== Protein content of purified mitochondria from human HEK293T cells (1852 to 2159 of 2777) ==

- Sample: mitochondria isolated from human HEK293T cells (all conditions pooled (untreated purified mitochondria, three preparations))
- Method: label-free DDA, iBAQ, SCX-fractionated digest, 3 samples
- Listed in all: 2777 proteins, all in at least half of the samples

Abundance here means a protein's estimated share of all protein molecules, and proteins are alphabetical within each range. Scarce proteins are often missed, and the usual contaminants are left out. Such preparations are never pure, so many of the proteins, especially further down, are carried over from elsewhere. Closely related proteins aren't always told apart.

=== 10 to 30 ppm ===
Gene	Accession	Name	Known location
ABCD3	P28288	ATP-binding cassette sub-family D member 3	peroxisome
AHCYL1	O43865	S-adenosylhomocysteine hydrolase-like protein 1	endoplasmic reticulum and cytoplasm
AHNAK	Q09666	Neuroblast differentiation-associated protein AHNAK	nucleus
AIP	O00170	AH receptor-interacting protein	cytoplasm
ANP32E	Q9BTT0	Acidic leucine-rich nuclear phosphoprotein 32 family member E	cytoplasm and nucleus
AP3M1	Q9Y2T2	AP-3 complex subunit mu-1	Golgi and cytoplasmic vesicle membrane
APPL1	Q9UKG1	DCC-interacting protein 13-alpha	early endosome membrane and nucleus
ARHGAP17	Q68EM7	Rho GTPase-activating protein 17	membrane and cytoplasm
ARL15	Q9NXU5	ADP-ribosylation factor-like protein 15	
ARL6IP5	O75915	PRA1 family protein 3	endoplasmic reticulum and cell membrane
ARPC1B	O15143	Actin-related protein 2/3 complex subunit 1B	cytoplasm and cytoskeleton
ATXN2L	Q8WWM7	Ataxin-2-like protein	membrane and cytoplasm
BAIAP2L1	Q9UHR4	BAR/IMD domain-containing adapter protein 2-like 1	cytoplasm and cytoskeleton
BDH2	Q9BUT1	Dehydrogenase/reductase SDR family member 6	cytoplasm
BOLA1	Q9Y3E2	BolA-like protein 1	mitochondrion
BORCS5	Q969J3	BLOC-1-related complex subunit 5	lysosome
BORCS6	Q96GS4	BLOC-1-related complex subunit 6	lysosome
C12orf57	Q99622	Protein C10	cytoplasm
C3orf33	Q6P1S2	Protein C3orf33	membrane and secreted
CARS1	P49589	Cysteine--tRNA ligase, cytoplasmic	cytoplasm
CD2AP	Q9Y5K6	CD2-associated protein	cytoplasm and cytoskeleton
CDCA3	Q99618	Cell division cycle-associated protein 3	cytoplasm and cytosol
CEP55	Q53EZ4	Centrosomal protein of 55 kDa	cytoplasm and cytoskeleton
CERS2	Q96G23	Ceramide synthase 2	endoplasmic reticulum
CFAP298	P57076	Cilia- and flagella-associated protein 298	cytoplasm and cytoskeleton
CHID1	Q9BWS9	Chitinase domain-containing protein 1	secreted and lysosome
CIRBP	Q14011	Cold-inducible RNA-binding protein	nucleus and nucleoplasm
CIT	O14578	Citron Rho-interacting kinase	cytoplasm
CLCN7	P51798	H(+)/Cl(-) exchange transporter 7	lysosome
CNBP	P62633	CCHC-type zinc finger nucleic acid binding protein	nucleus and cytoplasm
COLGALT1	Q8NBJ5	Procollagen galactosyltransferase 1	endoplasmic reticulum
COPA	P53621	Coatomer subunit alpha	cytoplasm and Golgi
COPB1	P53618	Coatomer subunit beta	cytoplasm and Golgi
COPS2	P61201	COP9 signalosome complex subunit 2	cytoplasm and nucleus
COPS3	Q9UNS2	COP9 signalosome complex subunit 3	cytoplasm and nucleus
COPS5	Q92905	COP9 signalosome complex subunit 5	cytoplasm and cytosol
CPNE1	Q99829	Copine-1	nucleus and cytoplasm
CSK	P41240	Tyrosine-protein kinase CSK	cytoplasm and cell membrane
CSNK2A2	P19784	Casein kinase II subunit alpha'	nucleus and cytoplasm
CTH	P32929	Cystathionine gamma-lyase	cytoplasm
CYP51A1	Q16850	Lanosterol 14-alpha demethylase	endoplasmic reticulum and microsome membrane
DCTN4	Q9UJW0	Dynactin subunit 4	cytoplasm and cytoskeleton
DDRGK1	Q96HY6	DDRGK domain-containing protein 1	endoplasmic reticulum
DDX17	Q92841	Probable ATP-dependent RNA helicase DDX17	nucleus and nucleolus
DDX21	Q9NR30	Nucleolar RNA helicase 2	nucleus and nucleolus
DIAPH1	O60610	Protein diaphanous homolog 1	cell membrane and cell projection
DNAJC8	O75937	DnaJ homolog subfamily C member 8	nucleus
DNPEP	Q9ULA0	Aspartyl aminopeptidase	cytoplasm
DOCK7	Q96N67	Dedicator of cytokinesis protein 7	cell projection and axon
DRG2	P55039	Developmentally-regulated GTP-binding protein 2	nucleus and cytoplasm
DTNA	Q9Y4J8	Dystrobrevin alpha	cytoplasm and synapse
EHD4	Q9H223	EH domain-containing protein 4	early endosome membrane and recycling endosome membrane
EIF2A	Q9BY44	Eukaryotic translation initiation factor 2A	
EMC8	O43402	ER membrane protein complex subunit 8	endoplasmic reticulum
ENOPH1	Q9UHY7	Enolase-phosphatase E1	cytoplasm and nucleus
EPS15L1	Q9UBC2	Epidermal growth factor receptor substrate 15-like 1	cell membrane and nucleus
ERI3	O43414	ERI1 exoribonuclease 3	
ERLIN1	O75477	Erlin-1	endoplasmic reticulum
F11R	Q9Y624	Junctional adhesion molecule A	cell junction and tight junction
FAM107B	Q9H098	Protein FAM107B	
FAM98A	Q8NCA5	Protein FAM98A	
FASTKD3	Q14CZ7	FAST kinase domain-containing protein 3, mitochondrial	mitochondrion
FERRY3	Q9NQ89	Ferry endosomal RAB5 effector complex subunit 3	cytoplasm and early endosome
FMNL2/FMNL3	Q96PY5	Formin-like protein 2	cytoplasm
FPGS	Q05932	Folylpolyglutamate synthase, mitochondrial	mitochondrion and cytoplasm
GCLM	P48507	Glutamate--cysteine ligase regulatory subunit	
GDPD1	Q8N9F7	Lysophospholipase D GDPD1	cytoplasm and membrane
GFPT1	Q06210	Glutamine--fructose-6-phosphate aminotransferase [isomerizing] 1	
GGCT	O75223	Gamma-glutamylcyclotransferase	
GMPS	P49915	GMP synthase [glutamine-hydrolyzing]	cytoplasm and cytosol
GPC4	O75487	Glypican-4	cell membrane and secreted
GPD1L	Q8N335	Glycerol-3-phosphate dehydrogenase 1-like protein	cytoplasm
GPHN	Q9NQX3	Gephyrin	postsynaptic cell membrane and cell membrane
GSTM2	P28161	Glutathione S-transferase Mu 2	cytoplasm
HACL1	Q9UJ83	2-hydroxyacyl-CoA lyase 1	peroxisome
HARS1	P12081	Histidine--tRNA ligase, cytoplasmic	cytoplasm
HBS1L	Q9Y450	HBS1-like protein	cytoplasm
HEBP2	Q9Y5Z4	Heme-binding protein 2	cytoplasm and mitochondrion
HMOX1	P09601	Heme oxygenase 1	endoplasmic reticulum
HNRNPA0	Q13151	Heterogeneous nuclear ribonucleoprotein A0	nucleus
HNRNPF	P52597	Heterogeneous nuclear ribonucleoprotein F	nucleus and nucleoplasm
HSPA14	Q0VDF9	Heat shock 70 kDa protein 14	cytoplasm and cytosol
HTATSF1	O43719	17S U2 SnRNP complex component HTATSF1	nucleus and chromosome
ILF3	Q12906	Interleukin enhancer-binding factor 3	nucleus and nucleolus
ILVBL	A1L0T0	2-hydroxyacyl-CoA lyase 2	endoplasmic reticulum
IPO4	Q8TEX9	Importin-4	cytoplasm and nucleus
IPO7	O95373	Importin-7	cytoplasm and nucleus
JAM3	Q9BX67	Junctional adhesion molecule C	cell membrane and cell junction
KIF14	Q15058	Kinesin-like protein KIF14	nucleus and cytoplasm
KLC1	Q07866	Kinesin light chain 1	cell projection and growth cone
KPNA1/KPNA5	P52294	Importin subunit alpha-5	cytoplasm and nucleus
KPNA3	O00505	Importin subunit alpha-4	cytoplasm and nucleus
KRAS	P01116	GTPase KRas	cell membrane and endomembrane system
LANCL1	O43813	Glutathione S-transferase LANCL1	cytoplasm and cell membrane
LIAS	O43766	Lipoyl synthase, mitochondrial	mitochondrion
LMNB1	P20700	Lamin-B1	nucleus
LRRC40	Q9H9A6	Leucine-rich repeat-containing protein 40	
LRRC47	Q8N1G4	Leucine-rich repeat-containing protein 47	
LRRFIP1	Q32MZ4	Leucine-rich repeat flightless-interacting protein 1	nucleus and cytoplasm
LZTFL1	Q9NQ48	Leucine zipper transcription factor-like protein 1	cytoplasm
MAGT1	Q9H0U3	Dolichyl-diphosphooligosaccharide--protein glycosyltransferase subunit MAGT1	cell membrane and endoplasmic reticulum
MAP4	P27816	Microtubule-associated protein 4	cytoplasm and cytoskeleton
MAP4K4	O95819	Mitogen-activated protein kinase kinase kinase kinase 4	cytoplasm
MATR3	P43243	Matrin-3	nucleus
METAP2	P50579	Methionine aminopeptidase 2	cytoplasm
MIEN1	Q9BRT3	Migration and invasion enhancer 1	cytoplasm and cytosol
MLYCD	O95822	Malonyl-CoA decarboxylase, mitochondrial	cytoplasm and mitochondrion
MMAA	Q8IVH4	Methylmalonic aciduria type A protein, mitochondrial	mitochondrion and cytoplasm
MPP1	Q00013	55 kDa erythrocyte membrane protein	cell membrane and cell projection
MPZL1	O95297	Myelin protein zero-like protein 1	membrane
MTAP	Q13126	S-methyl-5'-thioadenosine phosphorylase	cytoplasm and nucleus
MTRF1	O75570	Peptide chain release factor 1, mitochondrial	mitochondrion
NECTIN2	Q92692	Nectin-2	cell membrane
NENF	Q9UMX5	Neudesin	secreted and extracellular space
NIBAN2	Q96TA1	Protein Niban 2	cytoplasm and cytosol
NOB1	Q9ULX3	RNA-binding protein NOB1	nucleus
NOMO1	Q15155	BOS complex subunit NOMO1	endoplasmic reticulum
NSUN3	Q9H649	tRNA (cytosine(34)-C(5))-methyltransferase, mitochondrial	mitochondrion
NUP93	Q8N1F7	Nuclear pore complex protein Nup93	nucleus and nuclear pore complex
OSTF1	Q92882	Osteoclast-stimulating factor 1	cytoplasm
OSTM1	Q86WC4	Osteopetrosis-associated transmembrane protein 1	lysosome
PACSIN3	Q9UKS6	Protein kinase C and casein kinase substrate in neurons protein 3	cytoplasm and cell membrane
PALM	O75781	Paralemmin-1	cell membrane and cell projection
PBDC1	Q9BVG4	Protein PBDC1	
PCNP	Q8WW12	PEST proteolytic signal-containing nuclear protein	nucleus
PDLIM7	Q9NR12	PDZ and LIM domain protein 7	cytoplasm and cytoskeleton
PFKM	P08237	ATP-dependent 6-phosphofructokinase, muscle type	cytoplasm
PGM1	P36871	Phosphoglucomutase-1	cytoplasm
PGS1	Q32NB8	CDP-diacylglycerol--glycerol-3-phosphate 3-phosphatidyltransferase, mitochondrial	mitochondrion
PIP4P1	Q86T03	Type 1 phosphatidylinositol 4,5-bisphosphate 4-phosphatase	late endosome membrane and lysosome
PIP5K1A	Q99755	Phosphatidylinositol 4-phosphate 5-kinase type-1 alpha	cell membrane and cytoplasm
PITPNA	Q00169	Phosphatidylinositol transfer protein alpha isoform	cytoplasm and nucleus
PLPP1	O14494	Phospholipid phosphatase 1	cell membrane and apical cell membrane
PLS1	Q14651	Plastin-1	cytoplasm and cell projection
POR	P16435	NADPH--cytochrome P450 reductase	endoplasmic reticulum
PPID	Q08752	Peptidyl-prolyl cis-trans isomerase D	cytoplasm and nucleus
PPIH	O43447	Peptidyl-prolyl cis-trans isomerase H	nucleus and cytoplasm
PPM1F	P49593	Protein phosphatase 1F	
PPP1R2/PPP1R2B	P41236	Protein phosphatase inhibitor 2	
PPP2R2A	P63151	Serine/threonine-protein phosphatase 2A 55 kDa regulatory subunit B alpha isoform	
PPP3R1	P63098	Calcineurin subunit B type 1	cytoplasm and cytosol
PRKACA	P17612	cAMP-dependent protein kinase catalytic subunit alpha	cytoplasm and cell membrane
PRKAR1A	P10644	cAMP-dependent protein kinase type I-alpha regulatory subunit	cell membrane
PRKCI	P41743	Protein kinase C iota type	cytoplasm and membrane
PRMT3	O60678	Protein arginine N-methyltransferase 3	cytoplasm and cytosol
PRPSAP2	O60256	Phosphoribosyl pyrophosphate synthase-associated protein 2	
PSEN1	P49768	Presenilin-1	endoplasmic reticulum and Golgi
PSEN2	P49810	Presenilin-2	endoplasmic reticulum and Golgi
PSME1	Q06323	Proteasome activator complex subunit 1	
PSME2	Q9UL46	Proteasome activator complex subunit 2	
PTK7	Q13308	Inactive tyrosine-protein kinase 7	membrane and cell junction
PTP4A1	Q93096	Protein tyrosine phosphatase type IVA 1	cell membrane and early endosome
PTPN11	Q06124	Tyrosine-protein phosphatase non-receptor type 11	cytoplasm and nucleus
PURA	Q00577	Transcriptional activator protein Pur-alpha	nucleus
PYM1	Q9BRP8	Partner of Y14 and mago	cytoplasm and nucleus
RAB3D	O95716	Ras-related protein Rab-3D	cell membrane
RAE1	P78406	mRNA export factor RAE1	cytoplasm and nucleus
RBMX/RBMXL1	P38159	RNA-binding motif protein, X chromosome	nucleus
RCC2	Q9P258	Protein RCC2	nucleus and nucleolus
RHOB	P62745	Rho-related GTP-binding protein RhoB	late endosome membrane and cell membrane
RNF167	Q9H6Y7	E3 ubiquitin-protein ligase RNF167	lysosome and endosome membrane
RNPEP	Q9H4A4	Aminopeptidase B	secreted
RRM2	P31350	Ribonucleoside-diphosphate reductase subunit M2	cytoplasm and nucleus
RWDD1	Q9H446	RWD domain-containing protein 1	
SBDS	Q9Y3A5	Ribosome maturation protein SBDS	cytoplasm and nucleus
SCFD1	Q8WVM8	Sec1 family domain-containing protein 1	cytoplasm and endoplasmic reticulum
SH3GLB1	Q9Y371	Endophilin-B1	cytoplasm and Golgi
SLC1A3	P43003	Excitatory amino acid transporter 1	cell membrane
SLC25A14	O95258	Brain mitochondrial carrier protein 1	mitochondrion
SLC29A1	Q99808	Equilibrative nucleoside transporter 1	basolateral cell membrane and apical cell membrane
SLC38A1	Q9H2H9	Sodium-coupled neutral amino acid symporter 1	cell membrane
SLC39A10	Q9ULF5	Zinc transporter ZIP10	cell membrane and apical cell membrane
SMC2	O95347	Structural maintenance of chromosomes protein 2	nucleus and cytoplasm
SMC4	Q9NTJ3	Structural maintenance of chromosomes protein 4	nucleus and cytoplasm
SNRPA1	P09661	U2 small nuclear ribonucleoprotein A'	nucleus
SNRPB/SNRPN	P14678	Small nuclear ribonucleoprotein-associated proteins B and B'	cytoplasm and cytosol
SNTB2	Q13425	Beta-2-syntrophin	membrane and cytoplasmic vesicle
SNX12	Q9UMY4	Sorting nexin-12	membrane
SPAG9	O60271	C-Jun-amino-terminal kinase-interacting protein 4	cytoplasm and perinuclear region
SPTLC1	O15269	Serine palmitoyltransferase 1	endoplasmic reticulum
SRP68	Q9UHB9	Signal recognition particle subunit SRP68	cytoplasm and nucleus
SRP72	O76094	Signal recognition particle subunit SRP72	cytoplasm and endoplasmic reticulum
SRPRA	P08240	Signal recognition particle receptor subunit alpha	endoplasmic reticulum
STAM	Q92783	Signal transducing adapter molecule 1	cytoplasm and early endosome membrane
STAU1	O95793	Double-stranded RNA-binding protein Staufen homolog 1	cytoplasm and rough endoplasmic reticulum
STK11IP	Q8N1F8	Serine/threonine-protein kinase 11-interacting protein	cytoplasm
STT3A	P46977	Dolichyl-diphosphooligosaccharide--protein glycosyltransferase subunit STT3A	endoplasmic reticulum
STUB1	Q9UNE7	E3 ubiquitin-protein ligase CHIP	cytoplasm and nucleus
STXBP2	Q15833	Syntaxin-binding protein 2	
TARDBP	Q13148	TAR DNA-binding protein 43	nucleus and cytoplasm
TES	Q9UGI8	Testin	cytoplasm and cell junction
TIPRL	O75663	TIP41-like protein	cytoplasm
TJP1	Q07157	Tight junction protein 1	cell membrane and cell junction
TM7SF3	Q9NS93	Transmembrane 7 superfamily member 3	cell membrane
TMED5	Q9Y3A6	Transmembrane emp24 domain-containing protein 5	endoplasmic reticulum and Golgi
TMEM186	Q96B77	Transmembrane protein 186	mitochondrion
TMEM205	Q6UW68	Transmembrane protein 205	membrane
TOP1MT	Q969P6	DNA topoisomerase I, mitochondrial	mitochondrion
TOR1AIP2	Q8NFQ8	Torsin-1A-interacting protein 2	endoplasmic reticulum and nucleus
TPM1	P09493	Tropomyosin alpha-1 chain	cytoplasm and cytoskeleton
TRAPPC3	O43617	Trafficking protein particle complex subunit 3	Golgi and endoplasmic reticulum
TRIP13	Q15645	Pachytene checkpoint protein 2 homolog	
TRIT1	Q9H3H1	tRNA dimethylallyltransferase	mitochondrion and cytoplasm
TSG101	Q99816	Tumor susceptibility gene 101 protein	cytoplasm and early endosome membrane
TTC1	Q99614	Tetratricopeptide repeat protein 1	
TTYH3	Q9C0H2	Protein tweety homolog 3	cell membrane
TWF2	Q6IBS0	Twinfilin-2	cytoplasm and cytoskeleton
TXLNA	P40222	Alpha-taxilin	
TXNL1	O43396	Thioredoxin-like protein 1	cytoplasm and nucleus
TYMS	P04818	Thymidylate synthase	nucleus and cytoplasm
UBE2K	P61086	Ubiquitin-conjugating enzyme E2 K	cytoplasm
UBQLN2	Q9UHD9	Ubiquilin-2	cytoplasm and nucleus
UCHL5	Q9Y5K5	Ubiquitin carboxyl-terminal hydrolase isozyme L5	cytoplasm and nucleus
UGGT1	Q9NYU2	UDP-glucose:glycoprotein glucosyltransferase 1	endoplasmic reticulum
USP5	P45974	Ubiquitin carboxyl-terminal hydrolase 5	cytoplasm and stress granule
VAMP4	O75379	Vesicle-associated membrane protein 4	Golgi
VASP	P50552	Vasodilator-stimulated phosphoprotein	cytoplasm and cytoskeleton
VPS37B	Q9H9H4	Vacuolar protein sorting-associated protein 37B	late endosome membrane
XPNPEP1	Q9NQW7	Xaa-Pro aminopeptidase 1	cytoplasm and cytosol
YAP1	P46937	Transcriptional coactivator YAP1	cytoplasm and nucleus
YRDC	Q86U90	Threonylcarbamoyl-AMP synthase	cytoplasm and mitochondrion

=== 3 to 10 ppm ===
Gene	Protein id	Name	Known location
AASDHPPT	Q9NRN7	L-aminoadipate-semialdehyde dehydrogenase-phosphopantetheinyl transferase	cytoplasm and cytosol
ABAT	P80404	4-aminobutyrate aminotransferase, mitochondrial	mitochondrion
ADD3	Q9UEY8	Gamma-adducin	cytoplasm and cytoskeleton
AIDA	Q96BJ3	Axin interactor, dorsalization-associated protein	
ATP11C	Q8NB49	Phospholipid-transporting ATPase IG	cell membrane and endoplasmic reticulum
ATP6AP1	Q15904	V-type proton ATPase subunit S1	endoplasmic reticulum and cytoplasmic vesicle
BOD1	Q96IK1	Biorientation of chromosomes in cell division protein 1	cytoplasm and cytoskeleton
CARM1	Q86X55	Histone-arginine methyltransferase CARM1	nucleus and cytoplasm
CASK	O14936	Peripheral plasma membrane protein CASK	nucleus and cytoplasm
CDC42EP1	Q00587	Cdc42 effector protein 1	endomembrane system and cytoplasm
CDK5RAP3	Q96JB5	CDK5 regulatory subunit-associated protein 3	endoplasmic reticulum and cytoplasm
CKAP5	Q14008	Cytoskeleton-associated protein 5	cytoplasm and cytoskeleton
CRELD2	Q6UXH1	Protein disulfide isomerase CRELD2	endoplasmic reticulum
DHX9	Q08211	ATP-dependent RNA helicase A	nucleus and nucleoplasm
DNAJC9	Q8WXX5	DnaJ homolog subfamily C member 9	nucleus and cytoplasm
DNM1L	O00429	Dynamin-1-like protein	cytoplasm and cytosol
DUS2	Q9NX74	tRNA-dihydrouridine(20) synthase [NAD(P)+]-like	cytoplasm and endoplasmic reticulum
ELAVL1	Q15717	ELAV-like protein 1	cytoplasm and nucleus
EMC3	Q9P0I2	ER membrane protein complex subunit 3	endoplasmic reticulum
FUBP3	Q96I24	Far upstream element-binding protein 3	nucleus
FXR1	P51114	RNA-binding protein FXR1	cytoplasm and cytoplasmic ribonucleoprotein granule
GALK1	P51570	Galactokinase	
GCN1	Q92616	Stalled ribosome sensor GCN1	cytoplasm
GK2	Q14410	Glycerol kinase 2	mitochondrion and cytoplasm
GPX4	P36969	Phospholipid hydroperoxide glutathione peroxidase GPX4	mitochondrion and cytoplasm
GRWD1	Q9BQ67	Glutamate-rich WD repeat-containing protein 1	nucleus and nucleolus
IFT27	Q9BW83	Intraflagellar transport protein 27 homolog	cell projection and cilium
ILK	Q13418	Scaffold protein ILK	cell junction and focal adhesion
IMPA1	P29218	Inositol monophosphatase 1	cytoplasm
KHSRP	Q92945	Far upstream element-binding protein 2	nucleus and cytoplasm
KIAA1191	Q96A73	Putative monooxygenase p33MONOX	cytoplasm
KIFBP	Q96EK5	KIF-binding protein	cytoplasm and cytoskeleton
LIMS1	P48059	LIM and senescent cell antigen-like-containing domain protein 1	cell junction and focal adhesion
LSS	P48449	Lanosterol synthase	endoplasmic reticulum
MAOA	P21397	Amine oxidase [flavin-containing] A	mitochondrion
MEAK7	Q6P9B6	MTOR-associated protein MEAK7	membrane and cytoplasm
MSI2	Q96DH6	RNA-binding protein Musashi homolog 2	cytoplasm
MTFR1	Q15390	Mitochondrial fission regulator 1	mitochondrion
NAA15	Q9BXJ9	N-alpha-acetyltransferase 15, NatA auxiliary subunit	cytoplasm and nucleus
NCAPH	Q15003	Condensin complex subunit 2	nucleus and cytoplasm
NMT1	P30419	Glycylpeptide N-tetradecanoyltransferase 1	cytoplasm and cytosol
NRBP1	Q9UHY1	Nuclear receptor-binding protein	cytoplasm and cell cortex
OCLN	Q16625	Occludin	cell membrane and cell junction
P3H1	Q32P28	Prolyl 3-hydroxylase 1	endoplasmic reticulum and secreted
PDCL3	Q9H2J4	Phosducin-like protein 3	cytoplasm and perinuclear region
PDLIM5	Q96HC4	PDZ and LIM domain protein 5	postsynaptic density and presynapse
PEPD	P12955	Xaa-Pro dipeptidase	
PHPT1	Q9NRX4	14 kDa phosphohistidine phosphatase	cytoplasm
POFUT1	Q9H488	GDP-fucose protein O-fucosyltransferase 1	endoplasmic reticulum
POLR1C	O15160	DNA-directed RNA polymerases I and III subunit RPAC1	nucleus and nucleolus
PPP1R12A	O14974	Protein phosphatase 1 regulatory subunit 12A	cytoplasm and cytoskeleton
PPP1R7	Q15435	Protein phosphatase 1 regulatory subunit 7	nucleus
PPP2R5D	Q14738	Serine/threonine-protein phosphatase 2A 56 kDa regulatory subunit delta isoform	cytoplasm and nucleus
PPP6C	O00743	Serine/threonine-protein phosphatase 6 catalytic subunit	mitochondrion and cytoplasm
PREB	Q9HCU5	Guanine nucleotide-exchange factor SEC12	endoplasmic reticulum and nucleus
PSMD9	O00233	26S proteasome non-ATPase regulatory subunit 9	
PTPRF	P10586	Receptor-type tyrosine-protein phosphatase F	membrane
RAB34	Q9BZG1	Ras-related protein Rab-34	cytoplasm and Golgi
RBM39	Q14498	RNA-binding protein 39	nucleus
ROCK1	Q13464	Rho-associated protein kinase 1	cytoplasm and cytoskeleton
RRAGC/RRAGD	Q9HB90	Ras-related GTP-binding protein C	cytoplasm and nucleus
SAE1	Q9UBE0	SUMO-activating enzyme subunit 1	nucleus
SEH1L	Q96EE3	Nucleoporin SEH1	chromosome and centromere
SF3A3	Q12874	Splicing factor 3A subunit 3	nucleus
SHOC2	Q9UQ13	Leucine-rich repeat protein SHOC-2	cytoplasm and nucleus
SIAE	Q9HAT2	Sialate O-acetylesterase	lysosome and cytoplasm
SLC1A4	P43007	Neutral amino acid transporter A	membrane and melanosome
SLC25A32	Q9H2D1	Solute carrier family 25 member 32	mitochondrion
SLC25A46	Q96AG3	Mitochondrial outer membrane protein SLC25A46	mitochondrion
SNX9	Q9Y5X1	Sorting nexin-9	cytoplasmic vesicle membrane and cell membrane
SPART	Q8N0X7	Spartin	cytoplasm and midbody
STARD7	Q9NQZ5	StAR-related lipid transfer protein 7, mitochondrial	mitochondrion
STRN3	Q13033	Striatin-3	cytoplasm and membrane
SYNGR1	O43759	Synaptogyrin-1	cytoplasmic vesicle and secretory vesicle
TAOK3	Q9H2K8	Serine/threonine-protein kinase TAO3	cytoplasm and cell membrane
TFCP2	Q12800	Alpha-globin transcription factor CP2	nucleus
TICAM2/TMED7	Q86XR7	TIR domain-containing adapter molecule 2	cytoplasm and Golgi
TMUB1	Q9BVT8	Transmembrane and ubiquitin-like domain-containing protein 1	membrane and postsynaptic cell membrane
TOM1	O60784	Target of Myb1 membrane trafficking protein	cytoplasm and endosome membrane
TRMT1	Q9NXH9	tRNA (guanine(26)-N(2))-dimethyltransferase	mitochondrion and nucleus
UBA2	Q9UBT2	SUMO-activating enzyme subunit 2	cytoplasm and nucleus
UBXN1	Q04323	UBX domain-containing protein 1	cytoplasm
UCK2	Q9BZX2	Uridine-cytidine kinase 2	
VPS4A	Q9UN37	Vacuolar protein sorting-associated protein 4A	late endosome membrane and midbody
YKT6	O15498	Synaptobrevin homolog YKT6	cytoplasm and cytosol
YTHDF2	Q9Y5A9	YTH domain-containing family protein 2	cytoplasm and cytosol
ZDBF2	Q9HCK1	DBF4-type zinc finger-containing protein 2	